**Protein EFR3 homolog (efr-3) in Caenorhabditis elegans [Q09263]**

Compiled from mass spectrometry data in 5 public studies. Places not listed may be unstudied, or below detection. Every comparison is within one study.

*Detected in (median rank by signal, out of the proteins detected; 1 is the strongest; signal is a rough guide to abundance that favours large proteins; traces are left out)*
* young adult — rank 2300 of 5400 (1 study)
* whole animal — rank 3500 of 6000 (1 study)

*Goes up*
* insoluble protein aggregates from Caenorhabditis elegans; day 6 vs day 0, wild type: 1.6-fold (n=3)
* whole adult C. elegans worms; day 15 vs day 1 of adulthood, wild type: 2.4-fold (n=4)
* whole adult Caenorhabditis elegans worms fed E. coli HT115; adult day 12 vs adult day 2, both control RNAi: 1.9-fold (n=5)